Danio rerio glg1a (Golgi apparatus protein 1) [A0A8M1PU45]

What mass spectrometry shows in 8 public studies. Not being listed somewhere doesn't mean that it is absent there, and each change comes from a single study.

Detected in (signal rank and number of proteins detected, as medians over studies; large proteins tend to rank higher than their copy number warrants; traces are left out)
gastrointestinal tract [#210 of 1700 (1 study)]
sperm [#820 of 4700 (1 study)]
PAC2 cells [#1500 of 6400 (1 study)]
embryo [#1600 of 4600 (2 studies, 630 to 2500)]
atrium [#2100 of 5300 (1 study)]
larval trunk [#2400 of 5700 (1 study)]
ventricle [#2400 of 5000 (1 study)]
larva [#3400 of 6000 (1 study)]